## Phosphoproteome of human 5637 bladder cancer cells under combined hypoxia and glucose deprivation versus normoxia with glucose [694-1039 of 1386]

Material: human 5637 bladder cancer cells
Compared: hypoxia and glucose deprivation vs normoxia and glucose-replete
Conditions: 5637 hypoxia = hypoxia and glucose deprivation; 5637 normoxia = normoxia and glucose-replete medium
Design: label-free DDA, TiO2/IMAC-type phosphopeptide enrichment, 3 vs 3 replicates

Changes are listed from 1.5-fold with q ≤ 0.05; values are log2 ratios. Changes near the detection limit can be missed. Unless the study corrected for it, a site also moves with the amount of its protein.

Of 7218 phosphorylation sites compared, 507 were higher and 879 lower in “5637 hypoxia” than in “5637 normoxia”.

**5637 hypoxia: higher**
COL17A1 S172 and/or S174 [Q9UMD9]: +1.2; CRYBG1 S825 [Q9Y4K1]: +1.2; UHRF1 S165 [Q96T88]: +1.2; TRA2A S236 [Q13595]: +1.2; PRP4K S23 [Q13523]: +1.2; MAP4K3 S329 [Q8IVH8]: +1.2; LRRFIP1 S555 [Q32MZ4]: +1.2; ARHGEF2 S645 [Q92974]: +1.2; MCM3AP S527 [O60318]: +1.2; HNRNPUL2 T165 [Q1KMD3]: +1.2; SCRIB S1378 [Q14160]: +1.2; PLEKHA5 T460 [Q9HAU0]: +1.2; CEP170 S1205 [Q5SW79]: +1.2; SH3KBP1 S511 [Q96B97]: +1.2; DBN1 S274 [Q16643]: +1.2; TUBA1B/TUBA4A S340 [P68363]: +1.2; NASP S244 [P49321]: +1.2; GOLGA4 S71 [Q13439]: +1.2; RABL6 S641 [Q3YEC7]: +1.2.
HSPB1 S82 [P04792]: +1.1; DOCK10 S1318 [Q96BY6]: +1.1; ASAP1 S738 [Q9ULH1]: +1.1; ZNF185 S64 [O15231]: +1.1; FCHO2 S394 [Q0JRZ9]: +1.1; SZRD1 S107 [Q7Z422]: +1.1; PPL S1657 [O60437]: +1.1; SRGAP1 S940 [Q7Z6B7]: +1.1; PGK1 S203 [P00558]: +1.1; HSP90B1 S306 [P14625]: +1.1; AKAP12 S219 [Q02952]: +1.1; PI4KA S1436 [P42356]: +1.1; IL1RAP S557 [Q9NPH3]: +1.1; GGA3 S159 [Q9NZ52]: +1.1; ZC3H14 S409 [Q6PJT7]: +1.1; PRKCSH S24 [P14314]: +1.1; SEPTIN8 S10 [Q92599]: +1.1; ZC3HC1 S354 [Q86WB0]: +1.1; ARHGAP1 S51 [Q07960]: +1.1.
THUMPD3 T212 [Q9BV44]: +1.1; HDGFL2 S633 [Q7Z4V5]: +1.1; WDR44 S262 [Q5JSH3]: +1.1; XRN2 S471 [Q9H0D6]: +1.1; DOCK7 S888 [Q96N67]: +1.1; SBF1 T1138 [O95248]: +1.1; ERBIN T485 [Q96RT1]: +1.1; IL1A S16 [P01583]: +1.1; TNKS1BP1 S836 [Q9C0C2]: +1.1; PRKAR2A S99 [P13861]: +1.1; PSMD1 T273 [Q99460]: +1.1; TRPM7 S1477 [Q96QT4]: +1.1; FAM83B S664 [Q5T0W9]: +1.1; MATR3 S188 [P43243]: +1.1; PABPN1 S95 [Q86U42]: +1.1; TLN2 T152 [Q9Y4G6]: +1.1; THUMPD3 S215 [Q9BV44]: +1.1; RANBP2 S1573 [P49792]: +1.1; CDC42EP3 S89 [Q9UKI2]: +1.1.
BACH1 S445 [O14867]: +1.1; FHOD3 S763 [Q2V2M9]: +1.1; ACIN1 S710 [Q9UKV3]: +1.1; MYO9B T1271 [Q13459]: +1.1; HDGF S239 [P51858]: +1.0; PRKCI T412 [P41743]: +1.0; TUBA1C S439 [Q9BQE3]: +1.0; ACIN1 S365 [Q9UKV3]: +1.0; SARG S560 [Q9BW04]: +1.0; REPS1 S273 [Q96D71]: +1.0; HEXIM1 S97 and/or S98 [O94992]: +1.0; MAP1B S1154 [P46821]: +1.0; PSD3 S1011 [Q9NYI0]: +1.0; FCHO2 S403 [Q0JRZ9]: +1.0; USP34 S3359 [Q70CQ2]: +1.0; DNAJC19 S70 [Q96DA6]: +1.0; MAP1B S832 [P46821]: +1.0; PLEKHA5 S471 [Q9HAU0]: +1.0; HP1BP3 T85 [Q5SSJ5]: +1.0.
RABEP1 S374 [Q15276]: +1.0; KRT18 S34 [P05783]: +1.0; ASF1A S166 [Q9Y294]: +1.0; MCM3 S668 and/or S672 and/or T674 [P25205]: +1.0; LEMD2 S5 [Q8NC56]: +1.0; AP2A1 S655 [O95782]: +1.0; PEA15 S116 [Q15121]: +1.0; ANLN S485 [Q9NQW6]: +1.0; RANBP3 S353 [Q9H6Z4]: +1.0; CD274 S283 [Q9NZQ7]: +1.0; CAMSAP2 S1313 [Q08AD1]: +1.0; ARHGAP23 S677 [Q9P227]: +1.0; KLC3 S466 [Q6P597]: +1.0; KLC3 S497 [Q6P597]: +1.0; ULK1 S556 [O75385]: +1.0; PTK2 Y861 [Q05397]: +1.0; PTPN13 S969 [Q12923]: +1.0; GSK3B S9 [P49841]: +1.0; REPS1 S562 [Q96D71]: +1.0.
IQGAP1 S2 [P46940]: +1.0; PPP1CB T316 [P62140]: +1.0; LSR S493 [Q86X29]: +1.0; NKTR S463 [P30414]: +1.0; SRRM1 S626 and/or S628 [Q8IYB3]: +0.9; ZFP91 S82 [Q96JP5]: +0.9; GIT1 S362 [Q9Y2X7]: +0.9; PLEKHA5 S382 [Q9HAU0]: +0.9; MAP1B S831 [P46821]: +0.9; IRS2 S306 [Q9Y4H2]: +0.9; BAIAP2 S454 [Q9UQB8]: +0.9; PCM1 S1187 [Q15154]: +0.9; EEF1B2 S106 [P24534]: +0.9; GAB1 S266 [Q13480]: +0.9; SRGAP1 S917 [Q7Z6B7]: +0.9; SRSF4 S462 [Q08170]: +0.9; BRD3 S281 [Q15059]: +0.9; RBM14 S220 [Q96PK6]: +0.9; CDV3 S30 [Q9UKY7]: +0.9.
BCLAF1 S531 [Q9NYF8]: +0.9; ZDHHC5 S299 [Q9C0B5]: +0.9; LSM14A S178 [Q8ND56]: +0.9; PATL1 S177 [Q86TB9]: +0.9; PI4KA S230 [P42356]: +0.9; CHAMP1 S282 [Q96JM3]: +0.9; ATP2A2 S663 [P16615]: +0.9; CLASP1 S1196 [Q7Z460]: +0.9; CHAMP1 S632 [Q96JM3]: +0.9; PLEKHA6 S808 [Q9Y2H5]: +0.9; EPS15 S796 [P42566]: +0.9; ZC3HC1 S62 [Q86WB0]: +0.9; DAPK1 S696 [P53355]: +0.9; DOCK5 S1766 [Q9H7D0]: +0.9; SLC20A2 S256 [Q08357]: +0.9; ZFP36L1 S92 [Q07352]: +0.9; SRRM2 S1483 [Q9UQ35]: +0.9; SRRM2 S1482 [Q9UQ35]: +0.9; DENND4C S1099 [Q5VZ89]: +0.9.
TP53BP2 S480 [Q13625]: +0.9; DYNC1LI1 S516 [Q9Y6G9]: +0.9; PTPRK T860 [Q15262]: +0.9; RBM12B S591 [Q8IXT5]: +0.9; SEC16A S2022 [O15027]: +0.9; BOD1L1 S635 [Q8NFC6]: +0.9; PGAM1 S14 [P18669]: +0.8; EP400 S1732 [Q96L91]: +0.8; MIA2 S1243 [Q96PC5]: +0.8; CAMSAP2 S522 [Q08AD1]: +0.8; ITGA3 S1042 [P26006]: +0.8; CYBRD1 S260 [Q53TN4]: +0.8; CTNND1 S252 [O60716]: +0.8; PLEKHA5 S937 [Q9HAU0]: +0.8; ARHGAP17 S676 [Q68EM7]: +0.8; YTHDC1 S308 [Q96MU7]: +0.8; SRSF1 S234 [Q07955]: +0.8; SRSF1 S238 [Q07955]: +0.8; CA13 S5 [Q8N1Q1]: +0.8.
FLRT3/FLRT1 S585 [Q9NZU0]: +0.8; ERBIN S852 [Q96RT1]: +0.8; AP1AR T228 [Q63HQ0]: +0.8; SRRM2 S2426 [Q9UQ35]: +0.8; AHNAK S3411 [Q09666]: +0.8; CEP170 S1059 [Q5SW79]: +0.8; RABL6 S640 [Q3YEC7]: +0.8; RAD9A S328 [Q99638]: +0.8; AKAP17A S537 [Q02040]: +0.8; ARHGAP21 S881 [Q5T5U3]: +0.8; SPINDOC S121 [Q9BUA3]: +0.8; MAP7D1 S254 [Q3KQU3]: +0.8; ARID1A S1751 [O14497]: +0.8; C17orf75 S18 [Q9HAS0]: +0.8; PNN S66 [Q9H307]: +0.8; CTNND1 T916 [O60716]: +0.8; SQSTM1 S272 [Q13501]: +0.8; IRS2 S1176 [Q9Y4H2]: +0.8; BCLAF1 Y284 [Q9NYF8]: +0.8.
BCLAF1 T402 [Q9NYF8]: +0.8; FAM171A1 S723 [Q5VUB5]: +0.8.

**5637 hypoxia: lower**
MACIR S25 [Q96GV9]: -1.4; MLF2 S238 [Q15773]: -1.4; BCL7B S122 [Q9BQE9]: -1.4; HNRNPA3 S14 [P51991]: -1.4; NUP153 S529 [P49790]: -1.4; HAT1 S361 [O14929]: -1.4; FLNB S1505 [O75369]: -1.4; MKI67 S2708 [P46013]: -1.4.
CDK5RAP2 S1887 [Q96SN8]: -1.4; ASAP1 S843 [Q9ULH1]: -1.4; AHNAK S511 [Q09666]: -1.4; ELAVL2 S221 [Q12926]: -1.4; RRP1B S732 [Q14684]: -1.4; WASL Y256 [O00401]: -1.4; Q6ZSR9 S93 (Uncharacterized protein FLJ45252): -1.4; CARD11 S925 [Q9BXL7]: -1.4.
TRIM29 S489 [Q14134]: -1.4; LMNB1 S405 [P20700]: -1.4; LMNB1 S408 [P20700]: -1.4; ATXN2L S306 [Q8WWM7]: -1.4; AKAP13 S983 [Q12802]: -1.4; HIPK1/HIPK2 Y352 [Q86Z02]: -1.4; TOP1 S10 [P11387]: -1.4; ZC3H3 S408 [Q8IXZ2]: -1.4.
YTHDF2 S39 [Q9Y5A9]: -1.4; HIVEP1 S571 [P15822]: -1.4; IRF2BP2 S71 [Q7Z5L9]: -1.3; HPS5 S563 [Q9UPZ3]: -1.3; NOC2L S56 [Q9Y3T9]: -1.3; ATAD2 S1200 [Q6PL18]: -1.3; FYTTD1 S16 [Q96QD9]: -1.3; TGOLN2 S71 [O43493]: -1.3.
RCC2 S50 [Q9P258]: -1.3; MAP7D1 S460 [Q3KQU3]: -1.3; CDC20 S41 [Q12834]: -1.3; TLE1 S286 [Q04724]: -1.3; SP110 S244 [Q9HB58]: -1.3; RFC1 S1104 [P35251]: -1.3; PPP1R12A T408 [O14974]: -1.3; NOP2 S786 [P46087]: -1.3.
MELK S529 [Q14680]: -1.3; PHF6 S145 [Q8IWS0]: -1.3; TNKS1BP1 S1652 [Q9C0C2]: -1.3; DDX21 S89 [Q9NR30]: -1.3; PCBP2 S272 [Q15366]: -1.3; SOS1 S1210 [Q07889]: -1.3; ARHGEF40 S961 [Q8TER5]: -1.3; ADD3 S673 [Q9UEY8]: -1.3.
MYC S77 [P01106]: -1.3; PTPN13 S1033 [Q12923]: -1.3; TCF12 S559 [Q99081]: -1.3; RAD18 S99 [Q9NS91]: -1.3; TNRC6A S943 [Q8NDV7]: -1.3; ZNF318 S1896 [Q5VUA4]: -1.3; AKAP11 S433 [Q9UKA4]: -1.3; FRMD3 S414 [A2A2Y4]: -1.3.
GBF1 S1774 [Q92538]: -1.3; IFI16 S106 [Q16666]: -1.3; SENP3 S169 [Q9H4L4]: -1.3; TMEM201 S441 [Q5SNT2]: -1.3; MEX3A S308 [A1L020]: -1.3; SPECC1L S832 [Q69YQ0]: -1.3; PRRC2B S613 [Q5JSZ5]: -1.3; TLN1 S425 [Q9Y490]: -1.3.
TERF2 S365 [Q15554]: -1.3; EIF4EBP1 S94 [Q13541]: -1.3; ZC3H13 S207 [Q5T200]: -1.3; EIF4EBP1 S65 [Q13541]: -1.3; SOX15 S37 [O60248]: -1.3; CBY1 S20 [Q9Y3M2]: -1.3; FAM120A S435 [Q9NZB2]: -1.3; ATF7IP S477 [Q6VMQ6]: -1.3.
CHAMP1 S297 [Q96JM3]: -1.3; PDLIM5 S111 [Q96HC4]: -1.3; DICER1 S1160 [Q9UPY3]: -1.3; POGZ S445 [Q7Z3K3]: -1.3; HECTD1 S2318 [Q9ULT8]: -1.3; NIBAN2 S665 [Q96TA1]: -1.3; NIBAN2 S681 [Q96TA1]: -1.3; SMARCA1 S119 [P28370]: -1.3.
MARK2 S40 [Q7KZI7]: -1.3; PDLIM1 S90 [O00151]: -1.3; LARP4B S720 [Q92615]: -1.3; SRGAP2 S994 [O75044]: -1.3; HECTD1 S2315 [Q9ULT8]: -1.3; LMNA T3 [P02545]: -1.3; SMG7 S781 [Q92540]: -1.3; NFATC2IP S369 [Q8NCF5]: -1.3.
LMNB2 S420 [Q03252]: -1.3; LIG1 T195 [P18858]: -1.3; PTTG2/PTTG1 S165 [Q9NZH5]: -1.3; RIF1 S782 [Q5UIP0]: -1.3; BAZ1B S349 [Q9UIG0]: -1.3; MBD3 S85 [O95983]: -1.3; NAP1L4 T51 [Q99733]: -1.3; OTUD5 S508 [Q96G74]: -1.3.
MAP4 S636 [P27816]: -1.3; EPB41L1 T550 [Q9H4G0]: -1.3; LIG1 S51 [P18858]: -1.2; PTPN2 S304 [P17706]: -1.2; CNKSR2 S908 [Q8WXI2]: -1.2; RCC2 S51 [Q9P258]: -1.2; TNKS1BP1 S1297 [Q9C0C2]: -1.2; INCENP S72 [Q9NQS7]: -1.2.
SRPK2 S494 [P78362]: -1.2; MTA2 S435 [O94776]: -1.2; SMARCC2 S283 [Q8TAQ2]: -1.2; NCOR2 S1479 [Q9Y618]: -1.2; KLC1 S460 [Q07866]: -1.2; PACS1 S534 [Q6VY07]: -1.2; NCL S28 and/or S34 [P19338]: -1.2; EXPH5 S1821 [Q8NEV8]: -1.2.
ORC2 T226 [Q13416]: -1.2; CLSPN S1289 [Q9HAW4]: -1.2; MASTL S370 [Q96GX5]: -1.2; SORBS2 T277 and/or S278 [O94875]: -1.2; RYBP S99 [Q8N488]: -1.2; KTN1 S79 [Q86UP2]: -1.2; BCL7C S114 [Q8WUZ0]: -1.2; CEP170B S829 [Q9Y4F5]: -1.2.
THRAP3 T874 [Q9Y2W1]: -1.2; DSTN S3 [P60981]: -1.2; SMTN S277 [P53814]: -1.2; TNKS1BP1 S1029 [Q9C0C2]: -1.2; CENPF S2998 [P49454]: -1.2; NRDC S94 [O43847]: -1.2; SPAG9 S594 [O60271]: -1.2; LZTS2 S570 [Q9BRK4]: -1.2.
SF3B2 T311 [Q13435]: -1.2; EIF4B S409 [P23588]: -1.2; CDCA7L S117 [Q96GN5]: -1.2; TGOLN2 S298 [O43493]: -1.2; TTC1 S69 [Q99614]: -1.2; PARD6G S110 [Q9BYG4]: -1.2; EEF1D T147 [P29692]: -1.2; DNTTIP2 S117 [Q5QJE6]: -1.2.
PLEKHN1 S559 [Q494U1]: -1.2; NUP35 S73 [Q8NFH5]: -1.2; MATR3 S234 [P43243]: -1.2; DDX17 S64 [Q92841]: -1.2; SCFD1 S303 [Q8WVM8]: -1.2; FANCI S407 [Q9NVI1]: -1.2; NSRP1 T275 [Q9H0G5]: -1.2; CENPC S447 [Q03188]: -1.2.
SCRIB S835 [Q14160]: -1.2; AFDN T1330 [P55196]: -1.2; CDCA5 S75 [Q96FF9]: -1.2; NAA30 S199 [Q147X3]: -1.2; DNMT1 S714 [P26358]: -1.2; TJP2 S130 [Q9UDY2]: -1.2; TOPORS S98 [Q9NS56]: -1.2; MAPK1IP1L S15 [Q8NDC0]: -1.2.
RPL30 S10 [P62888]: -1.2; SPTY2D1 S470 [Q68D10]: -1.2; ADNP S709 [Q9H2P0]: -1.2; KMT2C S2828 [Q8NEZ4]: -1.2; SLAIN2 S391 [Q9P270]: -1.2; LAD1 S38 [O00515]: -1.2; MAP7D3 S524 [Q8IWC1]: -1.2; TNS3 S1441 [Q68CZ2]: -1.2.
VGLL4 S285 [Q14135]: -1.2; EPHB2 S776 [P29323]: -1.2; CBX8 S311 [Q9HC52]: -1.2; CWC25 S218 [Q9NXE8]: -1.1; BAZ2A S1397 [Q9UIF9]: -1.1; FKBP15 S1164 [Q5T1M5]: -1.1; SSBP4 S342 [Q9BWG4]: -1.1; MYC S308 [P01106]: -1.1.
MPHOSPH6 T147 [Q99547]: -1.1; HMGA1 S36 [P17096]: -1.1; CNOT2 S165 [Q9NZN8]: -1.1; FBRSL1 S1034 [Q9HCM7]: -1.1; MAP7D1 S552 [Q3KQU3]: -1.1.